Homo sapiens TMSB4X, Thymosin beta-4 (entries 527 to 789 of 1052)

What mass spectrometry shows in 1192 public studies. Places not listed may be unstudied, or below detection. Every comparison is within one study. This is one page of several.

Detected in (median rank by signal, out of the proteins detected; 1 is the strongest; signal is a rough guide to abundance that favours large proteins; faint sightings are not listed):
heart  no. 890 of 3500 (4 studies, 520 to 1500)
mammary gland  no. 470 of 950 (1 study)
trophectoderm stem cells  no. 830 of 3000 (1 study)
glioblastoma stem cells  no. 900 of 3400 (1 study)
hepatocyte-like cells  no. 890 of 3300 (1 study)
iPSC-derived neurons  no. 1300 of 6600 (5 studies, 11 to 3200)
CD4+ CAR-T cells  no. 1100 of 5100 (1 study)
epidermis  no. 750 of 2200 (2 studies, 350 to 1100)
pelvis  no. 1200 of 5400 (1 study)
breast tumor  no. 1000 of 4100 (5 studies, 120 to 1200)
adrenal gland  no. 1100 of 4900 (2 studies, 860 to 1400)
prefrontal cortex  no. 1200 of 5100 (2 studies, 79 to 2200)
cardiac microtissue  no. 940 of 3300 (1 study)
SU.86.86 cells  no. 1500 of 7900 (1 study)
cortical organoids  no. 1100 of 4800 (3 studies, 30 to 2400)
gastric tumor tissue immune cells  no. 670 of 1600 (1 study)
mitral valve  no. 470 of 780 (1 study)
H1299 cells  no. 1300 of 5900 (2 studies)
SW480 cells  no. 1500 of 7900 (5 studies, 950 to 3600)
hepatocytes  no. 1000 of 3500 (3 studies, 640 to 1600)
CD8+ T cell clones  no. 930 of 2800 (1 study)
iPS cells  no. 1100 of 3800 (4 studies, 300 to 1400)
A549 cells (Homo sapiens with Influenza A virus)  no. 1300 of 5600 (3 studies, 150 to 3900)
HBEC3-KT cells  no. 1200 of 4600 (1 study)
pelvis bone marrow  no. 1300 of 5500 (1 study)
embryonic stem cells  no. 1500 of 7100 (6 studies, 45 to 5700)
iris  no. 960 of 2800 (1 study)
colon submucosa/wall  no. 1000 of 3000 (1 study)
COR-L24 cells  no. 1700 of 8500 (1 study)
placenta  no. 840 of 2100 (2 studies, 200 to 1500)
prostate tumor xenograft  no. 720 of 1500 (1 study)
semen  no. 520 of 780 (1 study)
rectal cancer  no. 1200 of 4000 (1 study)
cancer cell lines  no. 1600 of 6900 (2 studies, 700 to 2500)
BT-474 cells  no. 1500 of 5800 (4 studies, 50 to 3600)
Calu-3 cells (Homo sapiens with Severe acute respiratory syndrome coronavirus 2)  no. 1700 of 7500 (2 studies, 320 to 3100)
PNT1A cells  no. 1400 of 5300 (1 study)
liver spheroids  no. 750 of 1500 (1 study)
HEK293T cells  no. 1600 of 6200 (15 studies, middle half 700 to 2900)
lung adenocarcinoma cells  no. 1700 of 7100 (2 studies, 75 to 3300)
midbrain organoids  no. 1600 of 6300 (1 study)
mammary epithelial and breast cancer cell lines  no. 1300 of 4300 (1 study)
JJN-3 cells  no. 1900 of 8400 (1 study)
kidney tubulointerstitium  no. 1700 of 6800 (1 study)
trophoblast stem cells  no. 1500 of 5200 (2 studies, 1100 to 1900)
stem cell-derived cerebral organoids  no. 1600 of 5600 (1 study)
QBI-293 cells  no. 1700 of 7000 (1 study)
GP2d cells  no. 1700 of 6200 (1 study)
RPTEC/TERT1 cells  no. 1200 of 3300 (2 studies, 32 to 2400)
adrenal medulla  no. 1100 of 2400 (1 study)
peripheral blood leukemia cells  no. 1600 of 5600 (3 studies, 1000 to 2400)
CHME3 cells  no. 1300 of 3800 (1 study)
WPMY-1 cells  no. 1200 of 3100 (1 study)
B cells  no. 1200 of 2900 (3 studies, 7 to 4700)
kidney tubules  no. 1600 of 5000 (1 study)
hepatic progenitor cells  no. 1300 of 3400 (1 study)
cardiac fibroblasts  no. 1500 of 3900 (1 study)
naive pluripotent stem cells  no. 1500 of 4300 (1 study)
premotor cortex  no. 1400 of 3700 (1 study)
RH36 cells  no. 1600 of 4300 (1 study)
peripheral blood AML blasts  no. 1800 of 5500 (1 study)
primary hepatocytes  no. 1400 of 3300 (2 studies, 190 to 2600)
thoracic aorta  no. 2000 of 6800 (1 study)
Flp-In 293 cells  no. 2100 of 7700 (1 study)
cultured cancer cells  no. 2200 of 8300 (1 study)
OV231 cells  no. 2100 of 7200 (1 study)
T2 cells  no. 1700 of 4700 (1 study)
KM12L4a cells  no. 1900 of 5600 (1 study)
Calu-3 cells  no. 2100 of 7400 (2 studies, 210 to 4100)
HT-29 cells  no. 2100 of 6800 (5 studies, 380 to 4700)
NALM-6 cells  no. 2300 of 8100 (1 study)
NCI-H1975 cells  no. 1400 of 3000 (1 study)
SUIT-2.028 cells  no. 1100 of 1700 (1 study)
T47D cells  no. 1800 of 4800 (3 studies, 19 to 2900)
differentiated neural progenitor cells  no. 2000 of 5900 (1 study)
Tig120 fibroblasts  no. 1600 of 3500 (1 study)
cancer-associated fibroblasts  no. 2100 of 6400 (1 study)
vertebra bone marrow  no. 2000 of 5400 (1 study)
liver sinusoidal endothelial cells  no. 2200 of 6800 (1 study)
A673 cells  no. 2200 of 6300 (1 study)
SNU-423 cells  no. 2200 of 6600 (1 study)
pancreatic cancer cells  no. 2300 of 7000 (2 studies, 59 to 4500)
SK-MEL-28 cells  no. 2800 of 11000 (1 study)
cytotrophoblast progenitor cells  no. 1500 of 2900 (1 study)
meninges  no. 1400 of 2400 (1 study)
diffuse intrinsic pontine glioma cells  no. 1600 of 3300 (1 study)
H226 cells  no. 1600 of 3100 (1 study)
valve interstitial cells  no. 2500 of 7600 (1 study)
thyroid  no. 1400 of 2200 (1 study)
kidney cortex  no. 1800 of 3600 (2 studies, 300 to 3200)
SaOS-2 cells  no. 2200 of 5400 (2 studies, 580 to 3800)
MDA-MB-468 cells  no. 2300 of 5600 (5 studies, 25 to 3600)
ARPE-19 cells  no. 2800 of 8300 (1 study)
placental villi (Homo sapiens with Zika virus)  no. 1700 of 3200 (1 study)
A375 cells  no. 2600 of 7000 (6 studies, 750 to 3900)
Ishikawa cells  no. 2300 of 5400 (2 studies, 1300 to 3200)
NCI-H838 cells  no. 1700 of 3100 (1 study)
macrophages  no. 1900 of 3900 (1 study)
Hs 578T cells  no. 2400 of 5600 (2 studies, 2300 to 2400)
MelJuSo cells  no. 2600 of 6700 (1 study)
hepatic stellate cells  no. 2600 of 6400 (1 study)
middle temporal gyrus  no. 1800 of 3200 (1 study)
sensorimotor cortex  no. 1800 of 3200 (1 study)
Ewing sarcoma xenograft tumors (Homo sapiens with Mus musculus)  no. 2500 of 5600 (1 study)
AML blasts  no. 2400 of 5000 (1 study)
MRC-5 cells (Homo sapiens with Simian adenovirus Y25 with Severe acute respiratory syndrome coronavirus 2)  no. 2600 of 5900 (1 study)
BT-20 cells  no. 3000 of 8100 (1 study)
sperm  no. 1800 of 2600 (3 studies, 840 to 3100)
placental villi  no. 2000 of 3200 (1 study)
iPSC-derived neural cells  no. 3200 of 8300 (1 study)
retinal pigment epithelium  no. 3000 of 7100 (1 study)
bone marrow mesenchymal stem cells  no. 3000 of 7100 (1 study)
trophectoderm-like cells  no. 3300 of 8600 (1 study)
aortic valve  no. 2200 of 3800 (1 study)
monocyte-derived mature dendritic cells (Homo sapiens with Human alphaherpesvirus 1)  no. 2300 of 3900 (1 study)
CD8+ CAR-T cells  no. 2900 of 6400 (1 study)
kidney tubular epithelial cells  no. 3600 of 9200 (1 study)
skull bone marrow  no. 2500 of 4300 (1 study)
giant cell tumor of bone cells  no. 3200 of 7000 (1 study)
monocyte-derived mature dendritic cells (Homo sapiens with Human alphaherpesvirus 2)  no. 2400 of 3900 (1 study)
embryoid bodies  no. 3300 of 7200 (1 study)
1321N1 cells  no. 4100 of 11000 (1 study)
exocrine pancreas parenchyma  no. 3000 of 5900 (1 study)
Caco-2 cells (Homo sapiens with Severe acute respiratory syndrome coronavirus 2)  no. 2900 of 5200 (3 studies, 600 to 3700)
NCI-H2030 cells  no. 3300 of 6500 (2 studies, 1300 to 5200)
neural stem cells  no. 3800 of 8400 (2 studies, 2800 to 4700)
BT-549 cells  no. 3500 of 7000 (3 studies, 25 to 4500)
induced hepatocytes  no. 3200 of 5900 (1 study)
NCI-H929 cells  no. 3900 of 8500 (1 study)
patient-derived glioblastoma cells  no. 2700 of 4100 (1 study)
bladder cancer cell lines  no. 3000 of 4900 (1 study)
A549 cells (Homo sapiens with Simian adenovirus Y25 with Severe acute respiratory syndrome coronavirus 2)  no. 3500 of 6400 (1 study)
KBM-7 cells  no. 3800 of 7500 (1 study)
pancreatic stroma  no. 3200 of 5300 (1 study)
EGI-1 cells  no. 3500 of 5800 (1 study)
proximal tubular epithelial cells  no. 3700 of 6400 (1 study)
Hep3B2.1-7 cells  no. 3800 of 6600 (1 study)
ovarian clear cell carcinoma cells  no. 3600 of 6100 (1 study)
osteosarcoma cells  no. 3900 of 7100 (1 study)
placenta barrier model  no. 4000 of 7000 (1 study)
prostate cancer cells  no. 4300 of 8400 (2 studies, 2000 to 6700)
SCaBER cells  no. 3600 of 5400 (1 study)
head and neck squamous cell carcinoma tumor  no. 4900 of 9200 (1 study)
OECM-1 cells  no. 4300 of 6700 (1 study)
MCF7 and T47D cells  no. 4500 of 7400 (1 study)
iPSC-derived neuronal cells  no. 5300 of 7600 (1 study)
T-REx-293 cells  no. 6100 of 8900 (1 study)

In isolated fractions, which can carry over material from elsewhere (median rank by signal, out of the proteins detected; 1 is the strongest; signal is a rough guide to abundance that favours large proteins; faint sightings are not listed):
MDS-L cells, nucleus  no. 2 of 2400 (1 study)
monocyte-derived macrophages, culture medium  no. 2 of 930 (1 study)
endothelial cell-pericyte junctions, cell-cell junctions  no. 2 of 630 (1 study)
breast cancer cell lines, culture medium  no. 4 of 1500 (1 study)
U937 cells, culture medium  no. 5 of 2100 (1 study)
neutrophils, neutrophil extracellular traps  no. 3 of 640 (1 study)
circulating angiogenic cells, culture medium  no. 6 of 1100 (1 study)
blood serum, peptide fraction  no. 3 of 140 (1 study)
THP-1 macrophages, culture medium  no. 8 of 970 (3 studies, 2 to 120)
hippocampus, lysis buffer extract  no. 20 of 4300 (1 study)
wound fluid, peptide fraction (<30 kDa filtrate)  no. 9 of 840 (1 study)
stomach, ultrafiltrate below 10 kDa  no. 13 of 1700 (1 study)
granulosa cells, culture medium  no. 3 of 85 (1 study)
MDA-MB-231 cells, membranes  no. 22 of 4300 (1 study)
frontal cortex, aggregate-depleted supernatant  no. 15 of 1500 (1 study)
iPSC-derived astrocytes, culture medium  no. 24 of 3100 (1 study)
iPSC-derived motor neurons, synaptosomes  no. 26 of 3300 (1 study)
cerebral cortex, synaptosomes  no. 15 of 840 (1 study)
platelet releasate, secreted proteins  no. 7 of 170 (1 study)
MDA-MB-231 cells, perchloric acid-soluble fraction  no. 14 of 540 (1 study)
MHCC97L cells, culture medium  no. 20 of 1100 (1 study)
pancreatic ductal adenocarcinoma cells, secretome  no. 34 of 3100 (1 study)
MCF-7 cells, culture medium  no. 15 of 580 (1 study)
platelets, extracellular vesicles  no. 16 of 570 (2 studies, 3 to 29)
mesenchymal progenitors, culture medium  no. 11 of 190 (1 study)
tumoroids, culture medium  no. 24 of 760 (1 study)
wound fluid, peptides below 30 kDa  no. 10 of 110 (1 study)
substantia nigra, neuromelanin granules  no. 41 of 1800 (1 study)
amniotic fluid, extracellular vesicles  no. 44 of 1900 (1 study)
bone marrow, extracellular vesicles  no. 31 of 950 (1 study)
hippocampus, RIPA buffer extract  no. 67 of 4200 (1 study)
MDA-MB-231 cells, cytosol  no. 68 of 4200 (1 study)
myotubes, culture medium  no. 54 of 2500 (1 study)
HepaRG cells, culture medium  no. 30 of 640 (1 study)
brain, total lysate  no. 39 of 1100 (1 study)
glioblastoma CUSA fluid, <10 kDa fraction  no. 9 of 57 (1 study)
BxPC-3 cells, culture medium  no. 63 of 2600 (1 study)
endometrial stromal cells, culture medium  no. 11 of 74 (1 study)
appendix, lysosome-enriched fraction  no. 65 of 2100 (1 study)
pancreatic stellate cells, culture medium  no. 65 of 2100 (1 study)
liver, S9 fraction  no. 42 of 850 (1 study)
SW480 cells, culture medium  no. 100 of 5100 (1 study)
iPSC-derived astrocytes, extracellular vesicles  no. 88 of 3600 (1 study)
iPSC-derived astrocytes, extracellular vesicles (Homo sapiens with JC polyomavirus)  no. 89 of 3600 (1 study)
BT-549 cells, extracellular vesicles  no. 16 of 110 (1 study)
colorectal cancer cell lines, culture medium  no. 98 of 4100 (1 study)
adipose-derived mesenchymal stromal cells, culture medium  no. 96 of 3500 (2 studies, 78 to 120)
leukocyte- and platelet-rich fibrin, culture medium  no. 49 of 900 (1 study)
blood plasma, extracellular vesicles  no. 51 of 830 (5 studies, 3 to 420)
frontal cortex, sarkosyl-insoluble fraction  no. 82 of 1400 (2 studies, 70 to 93)
bone marrow mesenchymal stromal cells, culture medium  no. 74 of 1100 (2 studies, 24 to 120)
ascites, extracellular vesicles  no. 86 of 1500 (1 study)
umbilical cord mesenchymal stem cells, extracellular vesicles  no. 25 of 120 (1 study)
frontal cortex, high-speed pellet  no. 75 of 1100 (1 study)
hippocampus, extracellular vesicles  no. 67 of 870 (1 study)
brain, sarkosyl-insoluble fraction  no. 120 of 2500 (1 study)
blood plasma, perchloric acid-soluble fraction  no. 61 of 660 (1 study)
glioblastoma cells, culture medium  no. 120 of 2400 (1 study)
KG-1a cells, SMA-resistant membranes  no. 130 of 2700 (1 study)
N/TERT keratinocytes, culture medium  no. 70 of 740 (1 study)
placental mesenchymal stromal cells, extracellular vesicles  no. 77 of 880 (1 study)
A549 cells, cytosol  no. 39 of 210 (1 study)
HaCaT cells, culture medium  no. 85 of 980 (2 studies, 51 to 120)
caudate nucleus, extracellular vesicles  no. 79 of 840 (1 study)
U-87 MG cells, extracellular vesicles  no. 40 of 210 (1 study)
dental pulp stem cells, culture medium  no. 140 of 2300 (1 study)
A549 cells, cytosol (Homo sapiens with Influenza A virus)  no. 47 of 240 (1 study)
liver, RIPA-soluble fraction  no. 140 of 2200 (1 study)
blood plasma, depleted of abundant proteins  no. 98 of 1000 (7 studies, 38 to 480)
MIA PaCa-2 cells, culture medium  no. 160 of 2500 (3 studies, 140 to 230)
adipose-derived mesenchymal stem cells, culture medium  no. 54 of 270 (1 study)
T cells, extracellular vesicles  no. 80 of 560 (1 study)
A549 cells, culture medium  no. 190 of 2900 (2 studies, 87 to 290)
MIA PaCa-2 cells, soluble fraction  no. 160 of 2000 (1 study)
spinal microtissues, culture medium  no. 110 of 830 (1 study)
stem cells from human exfoliated deciduous teeth, culture medium  no. 170 of 2100 (1 study)
prefrontal cortex, extracellular vesicles  no. 110 of 820 (1 study)
Jurkat cells, extracellular vesicles  no. 270 of 4600 (1 study)
dermal fibroblasts, culture medium  no. 92 of 540 (3 studies, 6 to 260)
AC16 cells, extracellular vesicles  no. 180 of 2000 (1 study)
BLaER1 cells, chromatin  no. 290 of 4800 (1 study)
LN-308 cells, culture medium  no. 140 of 1100 (1 study)
cancer-associated myofibroblasts, culture medium  no. 140 of 1000 (1 study)
neuroblastoma xenograft, plasma membrane  no. 280 of 4300 (1 study)
cancer-associated fibroblasts, culture medium  no. 280 of 4100 (1 study)
neutrophils, cytosol  no. 170 of 1500 (1 study)
MCF10A cells, extracellular vesicles  no. 220 of 2100 (1 study)
HUVEC, extracellular vesicles (Homo sapiens with Zika virus)  no. 130 of 660 (1 study)
amniotic fluid, depleted of abundant proteins (Homo sapiens with Human cytomegalovirus)  no. 160 of 960 (1 study)
THP-1 cells, culture medium  no. 240 of 2000 (1 study)
retina, lysis buffer extract  no. 360 of 4400 (1 study)
16HBE14o- cells, microvesicles (Homo sapiens with Mycobacteroides abscessus)  no. 390 of 4500 (1 study)
substantia nigra pars compacta, neuromelanin granules  no. 200 of 1200 (1 study)
Jurkat cells, SMA-resistant membranes  no. 240 of 1500 (1 study)
osteochondral explant culture medium, culture medium  no. 130 of 450 (1 study)
cerebral organoids, extracellular vesicles  no. 230 of 1300 (1 study)
vascular smooth muscle cells, extracellular vesicles  no. 180 of 740 (1 study)
16HBE14o- cells, microvesicles  no. 400 of 3800 (1 study)
16HBE14o- cells, extracellular vesicles  no. 220 of 1200 (1 study)
MCF-7 cells, extracellular vesicles  no. 310 of 2100 (1 study)
foreskin fibroblasts, cytoplasm  no. 520 of 5900 (1 study)
brain microvascular endothelial cells, culture medium  no. 280 of 1700 (1 study)
MDA-MB-231 cells, extracellular vesicles  no. 300 of 1900 (5 studies, 180 to 370)
NALM-6 cells, SMA-resistant membranes  no. 170 of 580 (1 study)
KM12L4a cells, culture medium  no. 380 of 2700 (1 study)
cardiac progenitor cells, extracellular vesicles  no. 240 of 1100 (1 study)
3D bone model, culture medium  no. 370 of 2300 (1 study)
brain white matter, myelin  no. 540 of 4600 (1 study)
pancreatic cancer cell lines, culture medium  no. 520 of 4100 (1 study)
PANC-1 cells, culture medium  no. 430 of 2800 (1 study)
MCF7 cells, cytosol  no. 230 of 810 (1 study)
glioma cells, extracellular vesicles  no. 260 of 980 (1 study)
mesenchymal stem cells, culture medium  no. 260 of 950 (1 study)
lung cancer cell lines, culture medium  no. 550 of 4100 (1 study)
liver, RIPA-insoluble fraction  no. 370 of 1600 (1 study)
OMM2.5 cells, extracellular vesicles  no. 380 of 1600 (1 study)